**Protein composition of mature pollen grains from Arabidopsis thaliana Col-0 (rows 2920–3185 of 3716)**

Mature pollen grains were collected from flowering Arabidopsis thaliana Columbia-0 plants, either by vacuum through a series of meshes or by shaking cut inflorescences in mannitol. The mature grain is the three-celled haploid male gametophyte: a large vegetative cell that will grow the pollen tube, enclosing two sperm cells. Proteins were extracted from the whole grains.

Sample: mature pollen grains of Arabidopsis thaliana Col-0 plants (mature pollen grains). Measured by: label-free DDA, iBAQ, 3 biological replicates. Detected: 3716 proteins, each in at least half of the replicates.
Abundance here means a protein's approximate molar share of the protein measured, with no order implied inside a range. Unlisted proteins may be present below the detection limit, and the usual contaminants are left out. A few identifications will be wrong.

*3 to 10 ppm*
gene	accession	protein
A0A1P8AS77	A0A1P8AS77	
A39	Q9S9K4	Aspartic proteinase 39
ABC1	Q9SBB2	Protein ABC transporter 1, mitochondrial
ABCB27	Q0WML0	ABC transporter B family member 27
ABCD1	Q94FB9	ABC transporter D family member 1
ABCG7	Q9ZU35	ABC transporter G family member 7
ABCG9	Q9SZR9	ABC transporter G family member 9
ABCI20	Q9LZ98	ABC transporter I family member 20
ABCI21	Q9XF19	ABC transporter I family member 21
ABCI7	Q9LQK7	Protein ABCI7, chloroplastic
ACA2	O81108	Calcium-transporting ATPase 2, plasma membrane-type
ACD22.3	Q84K79	Alpha-crystallin domain-containing protein 22.3
ACX1.2	Q9ZQP2	Putative peroxisomal acyl-coenzyme A oxidase 1.2
AHA7	Q9LY32	ATPase 7, plasma membrane-type
AK1	Q9LYU8	Aspartokinase 1, chloroplastic
ALB4	Q9FYL3	ALBINO3-like protein 1, chloroplastic
AMC1	Q7XJE6	Metacaspase-1
AMY3	Q94A41	Alpha-amylase 3, chloroplastic
AP22.38	F4JPQ4	G-protein coupled receptor
AP2M	O23140	AP-2 complex subunit mu
APUM3	Q9ZW02	Pumilio homolog 3
ARAC6	Q9SBJ6	Rac-like GTP-binding protein ARAC6
ASA1	P32068	Anthranilate synthase alpha subunit 1, chloroplastic
At1g03350	Q9ZVT6	BSD domain-containing protein
At1g04290	P93828	F19P19.27 protein
At1g05720	Q8GWP6	Selenoprotein F
At1g11480	Q94C21	At1g11480/T23J18_15
At1g18610	Q9FZ82	F25I16.5 protein
At1g22280	Q9LME4	Probable protein phosphatase 2C 9
At1g22660	A0A1P8AU61	Polynucleotide adenylyltransferase family protein
At1g29570	Q9C7P4	Putative zinc finger CCCH domain-containing protein 9
At1g36050	F4I1K2	Endoplasmic reticulum vesicle transporter protein
At1g47710	Q9S7T8	Serpin-ZX
At1g64650	Q6NLR2	Molybdate-anion transporter
At1g72880	Q84MD7	At1g72880
At2g01600	Q8LBH2	Putative clathrin assembly protein At2g01600
At2g02160	Q9ZUM0	Zinc finger CCCH domain-containing protein 17
At2g03270	O81047	DNA helicase
At2g03480	Q3EC77	Probable methyltransferase PMT5
At2g16940	F4ILE1	Splicing factor, CC1-like protein
At2g18520	Q9ZU67	Pentatricopeptide repeat-containing protein At2g18520, mitochondrial
At2g19120	O64476	P-loop containing nucleoside triphosphate hydrolases superfamily protein
At2g19680	O82209	Copia-like retroelement pol polyprotein
At2g19940	Q93Z70	Probable N-acetyl-gamma-glutamyl-phosphate reductase, chloroplastic
At2g21440	Q9SJT4	Expressed protein
At2g30720	Q6AWX1	At2g30720
At2g34357	F4IHU8	ARM repeat superfamily protein
At2g34810	O64745	Berberine bridge enzyme-like 16
At2g36290	Q9SJM9	Alpha/beta-Hydrolases superfamily protein
At2g37690	Q84TI2	phosphoribosylaminoimidazole carboxylase
At2g39630	Q9SLN0	dolichyl-phosphate beta-glucosyltransferase
At2g43630	Q8VYY8	Nucleusenvelope protein
At2g46000	O82812	At2g46000
At2g47340	O22908	Plant invertase/pectin methylesterase inhibitor superfamily protein
At2g48100	Q9ZU79	RNA exonuclease 4
At3g05500	Q9MA63	REF/SRPP-like protein At3g05500
At3g05520	O82631	F-actin-capping protein subunit alpha
At3g15260	Q9LDA7	Probable protein phosphatase 2C 39
At3g22280	Q94K91	Endoplasmic reticulum vesicle transporter protein
At3g23530	Q8VZH1	AT3g23510/MEE5_5
At3g28220	Q9LHA6	AT3g28220/T19D11_3
At3g48380	Q9STL8	Probable Ufm1-specific protease
At3g50520	Q9SCS3	Phosphoglycerate mutase-like protein 4
At3g50940	Q147F9	AAA-ATPase At3g50940
At3g52390	F4J6X3	TatD related DNase
At3g53065	B3H4Y0	D-galactoside/L-rhamnose binding SUEL lectin protein
At3g55600	Q6NKR3	At3g55600
At3g59070	Q9LYS9	Cytochrome b561 and DOMON domain-containing protein At3g59070
At3g62140	Q5XV94	NEFA-interacting nuclear protein
At4g02340	O81299	soluble epoxide hydrolase
At4g08350	Q9STN3	Putative transcription elongation factor SPT5 homolog 1
At4g09670	Q9SZ83	Uncharacterized oxidoreductase At4g09670
At4g09750	Q9SZ91	NAD(P)-binding Rossmann-fold superfamily protein
At4g10955	Q680C0	GDSL esterase/lipase At4g10955
At4g13360	Q9T0K7	3-hydroxyisobutyryl-CoA hydrolase-like protein 3, mitochondrial
At4g25900	Q940G5	glucose-6-phosphate 1-epimerase
At4g30060	Q8W4E9	Core-2/I-branching beta-1,6-N-acetylglucosaminyltransferase family protein
At4g33110	Q8L788	S-adenosyl-L-methionine-dependent methyltransferases superfamily protein
At5g08400	Q8VZD1	At5g08400/F8L15_130
At5g08500	Q9FNN8	Cleft lip and palate associated transmembrane protein-like
At5g13210	Q9LYV5	AT5g13210/T31B5_30
At5g13980	Q8LPJ3	Probable alpha-mannosidase At5g13980
At5g14050	Q9FMU5	U3 small nucleolar RNA-associated protein 18 homolog
At5g19050	Q94IU8	Alpha/beta-Hydrolases superfamily protein
At5g21060	F4K6Y8	Homoserine dehydrogenase
At5g21080	F4K6Z1	Uncharacterized protein
At5g26760	F4K1B1	Putative RNA polymerase II subunit B1 CTD phosphatase RPAP2 homolog
At5g27970	F4K5S0	ARM repeat superfamily protein
At5g37460	Q9FG42	DUF577 domain-containing protein
At5g42570	Q93XZ7	Endoplasmic reticulum transmembrane protein
At5g48370	Q9LK77	At5g48370
At5g56730	Q9FJT9	Zinc protease PQQL-like
At5g58100	F4KDI6	Transmembrane protein
At5g58410	Q9FGI1	E3 ubiquitin-protein ligase listerin
At5g59460	Q9LTI4	At5g59460
At5g65860	Q2V2U9	Protein arginine N-methyltransferase 2
ATG16	Q6NNP0	Autophagy-related protein 16
ATG7	Q94CD5	Ubiquitin-like modifier-activating enzyme atg7
ATGLSA1	F4J6A8	DnaJ and Myb-like DNA-binding domain-containing protein
ATHA2-1	Q9SFB1	F17A17.37 protein
ATJ13	Q39079	Chaperone protein dnaJ 13
ATSEC23E	F4J462	Protein transport protein SEC23
AVPL1/AVPL2	Q56ZN6	Pyrophosphate-energized membrane proton pump 2
BAM1	Q9LIR6	Beta-amylase 1, chloroplastic
BCA4	Q94CE4	Beta carbonic anhydrase 4
BCA5	Q94CE3	Beta carbonic anhydrase 5, chloroplastic
BCAT6	Q9LPM9	Branched-chain-amino-acid aminotransferase 6
BGLU13/BGLU12/BGLU14	Q9LU02	Beta-glucosidase 13
BOLA1	Q682I1	Protein BOLA1, chloroplastic
BSL3/BSL2	Q9SHS7	Serine/threonine-protein phosphatase BSL3
BUD13	Q9C6S8	At1g31870
CBSCBSPB4/CBSCBSPB5	Q0WLC7	CBS domain-containing protein CBSCBSPB4
CBSDUF1	Q67XQ0	DUF21 domain-containing protein At4g14240
CDKC-1	Q9LFT8	Cyclin-dependent kinase C-1
CHMP1B/CHMP1A	Q9SSM4	ESCRT-related protein CHMP1B
CHY1	Q9LKJ1	3-hydroxyisobutyryl-CoA hydrolase 1
CIP41	F4JHQ0	COP1-interacting protein 4.1
CML21	Q52K82	Probable calcium-binding protein CML21
COIL	Q8RWK8	Coilin
CPK9	Q38868	Calcium-dependent protein kinase 9
CPSF30	A9LNK9	30-kDa cleavage and polyadenylation specificity factor 30
CRYD	Q84KJ5	Cryptochrome DASH, chloroplastic/mitochondrial
CSY3	Q9SJH7	Citrate synthase 3, peroxisomal
CYT1/At3g55590	O22287	Mannose-1-phosphate guanylyltransferase 1
DAPB1	O80574	4-hydroxy-tetrahydrodipicolinate reductase 1, chloroplastic
DCD	F4HYF3	Bifunctional D-cysteine desulfhydrase/1-aminocyclopropane-1-carboxylate deaminase, mitochondrial
DDL	Q8W4D8	FHA domain-containing protein DDL
DEK4	F4K4Y5	DEK domain-containing chromatin-associated protein 4
DHAPRD	Q9SCX9	Glycerol-3-phosphate dehydrogenase [NAD(+)] 1, chloroplastic
DJA7	Q0WN54	Molecular chaperone Hsp40/DnaJ family protein
dl4665w	O23569	L-lactate dehydrogenase
DL4860W	F4JP95	Polyketide cyclase / dehydrase and lipid transport protein
DMS3	Q94A79	Protein DEFECTIVE IN MERISTEM SILENCING 3
EB1B	Q9FJJ5	Microtubule-associated protein RP/EB family member 1B
ECHIA	Q6NL24	Probable enoyl-CoA hydratase 1, peroxisomal
ECT1	Q3MK94	YTH domain-containing protein ECT1
EDD1	Q8L785	Glycine--tRNA ligase, chloroplastic/mitochondrial 2
ELP5	F4IQJ2	Elongator complex protein 5
EMB1441	Q9LTX7	Gb|AAF56406.1
ENODL21	F4K6R7	Early nodulin-like protein 21
EPSIN2	Q67YI9	Clathrin interactor EPSIN 2
EXO84B	Q9LTB0	Exocyst complex component EXO84B
F1P2.160	Q9SN77	Transcription regulator/ zinc ion binding protein
F24M12.140	Q9SD36	Altered inheritance of mitochondria protein
F28D10_40	Q9FYC5	non-specific serine/threonine protein kinase
F3A4.70	Q9SN19	At3g49990
F6D8.18	Q9SSR2	Signal peptidase I
FAAH	Q7XJJ7	Fatty acid amide hydrolase
FAD2	P46313	Delta(12)-fatty-acid desaturase
FDM1	Q9S9P3	Factor of DNA methylation 1
FTSH11	Q9FGM0	ATP-dependent zinc metalloprotease FTSH 11, chloroplastic/mitochondrial
G6PD3	Q8L743	Glucose-6-phosphate 1-dehydrogenase 3, chloroplastic
GAUT11	Q949Q1	Hexosyltransferase GAUT11
GAUT13/GAUT14	Q0WV13	Probable galacturonosyltransferase 13
GAUT2	Q9ZPZ1	Putative galacturonosyltransferase 2
GDPDL7	Q9LVN0	Glycerophosphodiester phosphodiesterase GDPDL7
GLCNAC1PUT1	Q940S3	UDP-N-acetylglucosamine diphosphorylase 1
GN	Q42510	ARF guanine-nucleotide exchange factor GNOM
GOS12	O22151	Golgi SNAP receptor complex member 1-2
GRIP	Q8S2T0	Protein GRIP
HAG1	Q9AR19	Histone acetyltransferase GCN5
HMGB6	Q9SUP7	High mobility group B protein 6
HMGB7	Q8LDF9	High mobility group B protein 7
HSK	Q8L7R2	Homoserine kinase
IBR3	Q8RWZ3	Probable acyl-CoA dehydrogenase IBR3
IMDH3	Q9SA14	3-isopropylmalate dehydrogenase 3, chloroplastic
IMP4	Q9S826	Putative U3 small nucleolar ribonucleoprotein
IRP5	Q9LP53	Alba DNA/RNA-binding protein
KJC1	Q9C9P3	ADP-glucose pyrophosphorylase family protein
KPHMT2	Q9M315	3-methyl-2-oxobutanoate hydroxymethyltransferase 2, mitochondrial
KU80	Q9FQ09	ATP-dependent DNA helicase 2 subunit KU80
LARP6C	Q9LHL3	La-related protein 6C
LCB2b	Q9M304	Long chain base biosynthesis protein 2b
LCMT1	Q8VY08	Leucine carboxyl methyltransferase 1 homolog
LCR1	P82716	Defensin-like protein 147
LOT	A0A1P8ASX9	Immunoglobulin
LPAT2	Q8LG50	1-acyl-sn-glycerol-3-phosphate acyltransferase 2
LSG1-1	Q9SHS8	GTPase LSG1-1
MAP65-1	Q9FLP0	65-kDa microtubule-associated protein 1
MCCA	Q42523	Methylcrotonoyl-CoA carboxylase subunit alpha, mitochondrial
MCU2	Q8VYR0	Calcium uniporter protein 2, mitochondrial
MIOX5	Q9FJU4	Inositol oxygenase 5
MJC20.20	Q9FHX6	Dbj|BAA84809.1
MND1	Q8GYD2	Meiotic nuclear division protein 1 homolog
MOR1	Q94FN2	Protein MOR1
MOS1	Q9SB63	Protein MODIFIER OF SNC1 1
MP3	Q9SK39	Probable steroid-binding protein 3
MSH1	Q84LK0	DNA mismatch repair protein MSH1, mitochondrial
MSRA1	Q9FKF7	Peptide methionine sulfoxide reductase A1
MVA3.19	Q9FN70	Choline transporter-like protein
MVD2	F4JCU3	Diphosphomevalonate decarboxylase MVD2, peroxisomal
MWD22.21	Q9LU48	Acid phosphatase
MXC9.8	Q9FMQ0	At5g12120
NCL	Q8L636	Sodium/calcium exchanger NCL
NDA2	O80874	Internal alternative NAD(P)H-ubiquinone oxidoreductase A2, mitochondrial
NET2C	Q8LPQ1	Protein NETWORKED 2C
NRPE1	Q5D869	DNA-directed RNA polymerase V subunit 1
NUCL2	Q1PEP5	Nucleolin 2
NUG2	Q9C923	Nuclear/nucleolar GTPase 2
NUP160	Q9C811	Nuclear pore complex protein NUP160
NUP85	Q8RXH2	Nuclear pore complex protein NUP85
NUP96	Q8LLD0	Nuclear pore complex protein NUP96
OMT1	Q9FK25	Flavone 3'-O-methyltransferase 1
OVA5	Q9LJE2	Lysine--tRNA ligase, chloroplastic/mitochondrial
PAD2	O24616	Proteasome subunit alpha type-7-B
PAGR	Q9LIN9	Protein PECTIC ARABINOGALACTAN SYNTHESIS-RELATED
PAO	Q9FYC2	Pheophorbide a oxygenase, chloroplastic
PDAT1	Q9FNA9	Phospholipid:diacylglycerol acyltransferase 1
PEX11E	Q84JW1	Peroxisomal membrane protein 11E
PHB6	Q9SIL6	Prohibitin-6, mitochondrial
PNP1	Q8GZQ3	Polyribonucleotide nucleotidyltransferase 1, chloroplastic
POLA2	F4HTP2	DNA polymerase alpha subunit B
PP2A3	Q07100	Serine/threonine-protein phosphatase PP2A-3 catalytic subunit
PPOX2	Q9ZPY1	Pyridoxine/pyridoxamine 5'-phosphate oxidase 2
PURA1	Q9SKZ1	Transcription factor Pur-alpha 1
PYRB	P49077	Aspartate carbamoyltransferase, chloroplastic
RABD1	Q9ZRE2	Ras-related protein RABD1
RBL15	Q8LB17	Rhomboid-like protein 15
RBM25	Q8VY15	RNA-binding motif protein 25
RER2	Q9C9Z3	Protein RETICULATA-RELATED 2, chloroplastic
RGTA1	Q8VYB7	Geranylgeranyl transferase type-2 subunit alpha 1
ROG2	F4JXM9	Trafficking protein particle complex subunit-like protein
RPI3	Q9S726	Probable ribose-5-phosphate isomerase 3, chloroplastic
RPL12C/RPL12A	P36212	Large ribosomal subunit protein bL12cx
RPN2B	Q9MAT0	26S proteasome non-ATPase regulatory subunit 1 homolog B
RPN8A	O24412	26S proteasome non-ATPase regulatory subunit 7 homolog A
RPT6B	Q94BQ2	26S proteasome regulatory subunit 8 homolog B
RRP44A	Q9SHL7	Exosome complex exonuclease RRP44 homolog A
RRP45B	Q9M209	Exosome complex component RRP45B
SCYL2B	Q9C9H8	SCY1-like protein 2 B
SDE5	Q9LUQ3	Putative nuclear RNA export factor SDE5
SEC15B	F4JHH5	Exocyst complex component SEC15B
SELO	Q8H126	Selenoprotein O
SLY1	Q9SL48	SEC1 family transport protein SLY1
SMC3	Q56YN8	Structural maintenance of chromosomes protein 3
SRFR1	F4JS25	Suppressor of RPS4-RLD 1
SSL10	Q4V3D9	Protein STRICTOSIDINE SYNTHASE-LIKE 10
SSU72	A0A1P8AMK1	RNA polymerase II subunit A C-terminal domain phosphatase SSU72
SYT2	B6ETT4	Synaptotagmin-2
TET7	Q9SUD4	Tetraspanin-7
TFCD	Q8L5R3	Tubulin-folding cofactor D
THIC	O82392	Phosphomethylpyrimidine synthase, chloroplastic
THO3	Q9FKT5	THO complex subunit 3
TIF3C2	F4J1N5	Eukaryotic translation initiation factor 3 subunit C
TMN7	Q9LIC2	Transmembrane 9 superfamily member 7
TOM20-3	P82874	Mitochondrial import receptor subunit TOM20-3
TON1B	Q9FQ24	Protein TONNEAU 1b
TOPTELOMERE.1	F4K7W6	Retinal-binding protein
TPC1	Q94KI8	Two pore calcium channel protein 1
TPR5	Q5XF05	At1g56440
TRAPPC12	O65669	Tetratricopeptide repeat (TPR)-like superfamily protein
TRAPPC13	O82263	At2g47960/T9J23.10
TRM11	Q9LIN4	tRNA (guanine(10)-N(2))-methyltransferase
TRX9	Q9C9Y6	Thioredoxin H9
UBP1C	Q9LJH8	Oligouridylate-binding protein 1C
UGE2	Q9T0A7	UDP-glucose 4-epimerase 2
UGE4	Q9C7W7	UDP-glucose 4-epimerase 4
UPF3	Q9FVW4	Regulator of nonsense transcripts UPF3
UPL1	Q8GY23	E3 ubiquitin-protein ligase UPL1
VAMP726	Q9MAS5	Putative vesicle-associated membrane protein 726
VHA-D	Q9XGM1	V-type proton ATPase subunit D
VHA-d1	Q9LJI5	V-type proton ATPase subunit d1
VPS39	Q8L5Y0	Vacuolar sorting protein 39
VTC4	Q9M8S8	Inositol-phosphate phosphatase
VTE1	Q94FY7	Tocopherol cyclase, chloroplastic
XYL1	Q9S7Y7	Alpha-xylosidase 1